LAP2 Leucine aminopeptidase 2 in Saccharomyces cerevisiae

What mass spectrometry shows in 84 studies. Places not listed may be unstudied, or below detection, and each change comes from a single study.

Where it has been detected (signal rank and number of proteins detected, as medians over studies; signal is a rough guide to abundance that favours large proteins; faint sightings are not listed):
- meiotic cells | no. 530 of 2600 (1 study)
- cultured cells | no. 790 of 3000 (78 studies, middle half 640 to 970)
- colonies | no. 770 of 2500 (1 study)

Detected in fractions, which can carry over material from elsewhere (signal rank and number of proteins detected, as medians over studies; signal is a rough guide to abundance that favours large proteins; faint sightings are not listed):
- cultured cells, mitochondria | no. 550 of 2800 (1 study)
- cultured cells, soluble fraction | no. 590 of 2700 (1 study)

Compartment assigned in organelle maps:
- cytosol | yeast cells

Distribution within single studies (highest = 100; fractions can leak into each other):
- fractions of cultured cells: whole 100, crude membranes 18, ER membranes, Rtn1 immunoisolation 17, carbonate-washed membranes 14
- fractions of cultured cells: 50 kDa filter retentate 100, 100 kDa filter retentate 38, 30 kDa filter retentate 10
- fractions of cultured cells: cytosol 100, 3,000 g pellet 70, 1,000 g pellet 52, 6,000 g pellet 28, down to 24,000 g pellet 17

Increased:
- 46 °C for 30 min vs 25 °C, in soluble fraction of Saccharomyces cerevisiae cultures: 2x (n=3)
- NatA knockout vs wild type, both grown on glycerol, in BY4741 yeast cells: 1.6x (n=3)
- 37 °C for 60 min vs 25 °C, Hsf1-depleted Msn2/4-deleted cells, in Saccharomyces cerevisiae cells: 3.1x (n=3)
- 42 °C for 30 min vs 25 °C, Hsf1-depleted Msn2/4-deleted cells, in Saccharomyces cerevisiae anchor-away strain cells: 1.9x (n=3)
- 2 h glycerol at 37°C vs glucose, wild type, in Saccharomyces cerevisiae BY4741 cells: 1.5x (n=4)
- ethanol vs glucose as carbon source, wild type, in Saccharomyces cerevisiae cells: 1.9x (n=4)
- prior heat shock vs no heat shock, 1 h glucose starvation, in haploid Saccharomyces cerevisiae cells grown in SCD medium: 1.7x (n=4)
- prior heat shock vs no heat shock, 20 h glucose starvation, in haploid Saccharomyces cerevisiae cells grown in SCD medium: 1.6x (n=4)

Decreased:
- nitrogen limitation (C/N 30) vs carbon limitation, in Saccharomyces cerevisiae chemostat cultures at dilution rate 0.2 per hour: 1.4x (n=2)
- nitrogen limitation (C/N 50) vs carbon limitation, in Saccharomyces cerevisiae chemostat cultures at dilution rate 0.2 per hour: 1.5x (n=2)

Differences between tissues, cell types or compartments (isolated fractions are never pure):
- Elo3-isolated ER membranes vs whole cell lysate, in Saccharomyces cerevisiae cells expressing Elo3 bait grown in SCD complete medium: 6.2x lower (n=3)
- Rtn1-isolated ER membranes vs whole cell lysate, in Saccharomyces cerevisiae cells expressing Rtn1 bait grown in SCD complete medium: 5.3x lower (n=3)